== Effect of 0.7% isobutanol on central metabolites in parental Escherichia coli EcHW24 ==

Isobutanol is a branched-chain alcohol and candidate biofuel that damages bacterial membranes and inhibits growth. The parental Escherichia coli strain EcHW24 was grown in NG50 minimal medium with 0.7% (w/v) isobutanol or without it. A targeted panel of central carbon metabolites, nucleotides and cofactors was measured, expressed as shares of the measured panel.

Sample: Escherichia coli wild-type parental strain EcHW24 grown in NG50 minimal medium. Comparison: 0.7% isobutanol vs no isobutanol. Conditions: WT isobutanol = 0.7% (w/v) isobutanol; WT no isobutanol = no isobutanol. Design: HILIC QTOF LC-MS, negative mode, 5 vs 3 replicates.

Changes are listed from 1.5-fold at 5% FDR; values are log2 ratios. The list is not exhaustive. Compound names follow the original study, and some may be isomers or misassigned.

Of 14 compounds tested, none was higher and 1 lower in “WT isobutanol” than in “WT no isobutanol”.

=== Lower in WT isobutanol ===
name,log2_ratio
"Fructose 1,6-bisphosphate",-2.7

Values are shares of the panel, not absolute amounts. Fructose 1,6-bisphosphate was the one metabolite that passed the test for change, falling several-fold with isobutanol. Because this intermediate tracks glycolytic flux, the drop suggests slower glucose catabolism. The panel covers only about a dozen metabolites.